SAUSA300_1238 (UPF0291 protein SAUSA300_1238), Staphylococcus aureus

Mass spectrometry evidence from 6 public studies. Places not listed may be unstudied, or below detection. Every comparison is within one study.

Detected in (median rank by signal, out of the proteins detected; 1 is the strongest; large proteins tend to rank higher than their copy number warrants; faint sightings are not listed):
- cultured cells — #490 of 1400 (6 studies, 170 to 1200)

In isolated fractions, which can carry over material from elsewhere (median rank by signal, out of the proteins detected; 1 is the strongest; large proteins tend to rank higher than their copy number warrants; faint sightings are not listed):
- cultured cells, culture medium — #390 of 1400 (1 study)

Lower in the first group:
- cells of Staphylococcus aureus USA300 LAC grown in TSB; 16 h vs 3 h of growth: 1.6x (n=4)
- Staphylococcus aureus USA300 JE2 cultures in BHI broth; cefazolin (16 µg/mL) vs untreated: 1.6x (n=3)
- Staphylococcus aureus JE2 (MRSA) cultures grown on agar; growth on bovine serum vs growth on BHI: 8.2x (n=5)
- Staphylococcus aureus JE2 (MRSA) cultures grown on agar; growth in milk vs growth on BHI: 31x (n=5)
- Staphylococcus aureus JE2 (MRSA) cultures grown on agar; growth in milk vs growth on bovine serum: 3.5x (n=5)